== ARSF (Arylsulfatase F) in Homo sapiens [P54793] ==

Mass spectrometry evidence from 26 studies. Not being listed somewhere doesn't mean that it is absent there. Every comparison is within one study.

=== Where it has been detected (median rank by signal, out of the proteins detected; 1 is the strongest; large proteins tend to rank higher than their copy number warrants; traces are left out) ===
- urine: #790 of 2100 (6 studies, 490 to 1400)
- stratum corneum: #1400 of 3500 (1 study)
- kidney: #1600 of 4500 (1 study)
- induced neurons: #2100 of 6200 (3 studies, 690 to 3400)
- kidney tubulointerstitium: #2300 of 6800 (1 study)
- D283 Med cells: #3300 of 9600 (1 study)
- kidney tubules: #2700 of 5000 (1 study)
- skin organoid epidermis: #3200 of 7100 (1 study)
- kidney cortex: #3300 of 6200 (1 study)
- induced pluripotent stem cells: #3700 of 7800 (3 studies, 500 to 5300)
- U251 cells: #3400 of 5200 (1 study)
- brain: #4400 of 6300 (1 study)

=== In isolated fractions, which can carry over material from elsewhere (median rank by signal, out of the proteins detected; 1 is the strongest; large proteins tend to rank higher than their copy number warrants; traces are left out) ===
- urine, extracellular vesicles: #550 of 2200 (4 studies, 330 to 750)

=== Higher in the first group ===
- cortical organoids (BrainPhys medium) vs undifferentiated iPSCs [10-week cortical organoids differentiated from human induced pluripotent stem cells vs human induced pluripotent stem cells (UCLiOO017-A-1 line)]: quantified only in BrainPhys organoid (n=3)
- 10 mM FAC vs untreated [human Huh7 hepatoma cells]: 1.9x (n=4)
- day 1 vs day 0 of neuronal differentiation [H9 human embryonic stem cells differentiating into induced neurons by NGN2 induction]: 3.2x (n=2)
- day 2 vs day 0 of neuronal differentiation [H9 human embryonic stem cells differentiating into induced neurons by NGN2 induction]: 28x (n=2)
- day 4 vs day 0 of neuronal differentiation [H9 human embryonic stem cells differentiating into induced neurons by NGN2 induction]: 19x (n=2)
- day 6 vs day 0 of neuronal differentiation [H9 human embryonic stem cells differentiating into induced neurons by NGN2 induction]: 29x (n=2); this study has 3 more such comparisons
- day 7 of neuronal induction vs undifferentiated iPSCs [human iPSC-derived cells carrying doxycycline-inducible NGN2, cultured feeder-free]: 4.6x (n=3)
- day 14 of neuronal induction vs undifferentiated iPSCs [human iPSC-derived cells carrying doxycycline-inducible NGN2, cultured feeder-free]: 4.7x (n=3)
- day 7 of neuronal differentiation vs undifferentiated iPSCs [human KOLF2.1J iPSCs differentiated into neurons in culture]: quantified only in day 7 (n=5)
- day 10 of neuronal differentiation vs undifferentiated iPSCs [human KOLF2.1J iPSCs differentiated into neurons in culture]: quantified only in day 10 (n=5)
- day 14 of neuronal differentiation vs undifferentiated iPSCs [human KOLF2.1J iPSCs differentiated into neurons in culture]: quantified only in day 14 (n=5)
- day 21 of neuronal differentiation vs undifferentiated iPSCs [human KOLF2.1J iPSCs differentiated into neurons in culture]: quantified only in day 21 (n=5)

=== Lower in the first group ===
- iPSC 201B7 vs parental dermal fibroblasts [human induced pluripotent stem cells 201B7 vs human dermal fibroblasts HDF1388 in culture]: 2.4x (n=3)
- recipients 4 weeks after transplantation vs donors before transplantation [urine of people in living kidney transplantation]: 2.3x (n=23)